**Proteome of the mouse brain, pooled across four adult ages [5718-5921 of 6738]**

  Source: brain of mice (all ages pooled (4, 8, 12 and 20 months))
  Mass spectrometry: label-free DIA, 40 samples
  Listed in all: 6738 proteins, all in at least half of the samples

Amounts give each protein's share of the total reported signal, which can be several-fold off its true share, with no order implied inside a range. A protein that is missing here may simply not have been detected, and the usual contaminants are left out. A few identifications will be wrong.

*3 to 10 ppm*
4933434E20Rik; Aaas; Ahctf1; Akap8; Alkbh5; Amot; Anapc5; Anapc7; Ankhd1; Ano10; Arap1; Atf2; Atp11a; Atxn3; B3galt6; Bbs5; Bdh2; Bptf; Brinp3; Bysl; Cables2; Cacul1; Ccser2; Cdk2ap1; Celf5; Cfap298; Cfh; Cgref1; Champ1; Chd5.
Chga; Cln8; Cnih1; Cnih3; Cnot11; Cog1; Cog2; Cog4; Col18a1; Col6a3; Coq8b; Cpsf3; Crnkl1; Cwc27; Dalrd3; Dcaf5; Ddn; Decr2; Derl2; Dhfr; Dido1; Dnajc2; Dpf2; Dph1; Dynlt1; Echdc2; Ednrb; Eif1b; Entpd1; Exd2.
Exosc8; Fat2; Flrt3; Frmpd3; Gab2; Gnpat; Gpkow; Gstm4; Gusb; Hdac4; Hdac5; Herc2; Hmg20a; Hrh1; Ica1l; Ift20; Ighm; Igkc; Inppl1; Itfg2; Itih5; Ivns1abp; Kank2; Kcnn3; Kcnq3; Kiaa0319l; Klhdc7a; Klk6; Lama2; Lemd2.
Leprot; Lgals9; Lrch3; Lrtm2; Lsp1; Map2k5; Mapk11; Mctp1; Megf9; Morf4l1; Mre11; Mroh1; Mrpl51; Mrps18c; Msh2; Mto1; Mtrf1l; Mug1; Mvb12a; Myo1e; Myrip; Mzt1; Mzt2; Ndc1; Nectin3; Nelfa; Nemf; Neurod2; Nfia; Ninj1.
Nrg2; Nyap1; P4ha1; Paqr8; Parn; Pbrm1; Pcm1; Pelo; Phospho2; Pja1; Pld1; Plg; Pofut2; Poglut3; Polr2g; Pon3; Ppie; Prickle1; Prorsd1; Psmd10; Ptprt; Pwp1; Pxn; Rasd2; Rasip1; Raver1; Rchy1; Reln; Rem2; Rgs3.
Rint1; Rnase4; Rpap1; Rpp14; Rsrc2; Sbno1; Scn7a; Sfr1; Slc25a53; Slc35f6; Slc41a3; Slc4a7; Smpdl3a; Spred3; Sptlc1; Ssh3; St8sia3; Stag1; Stard5; Ston2; Stx2; Sun2; Supt6h; Synpo2; Tab3; Tbc1d19; Terf2; Thrsp; Tlnrd1; Tmem132e.
Tmem151a; Tmem192; Tom1l1; Tor1a; Tpcn1; Tpgs1; Tpk1; Trmt10c; Trmt61a; Trmu; Trpc3; Tspan5; Tubg2; Ubr2; Ugcg; Ulk2; Unk; Vezt; Zbtb7a; Zfand1; Zfp651; Zfr2; Zmat2; Zmiz2.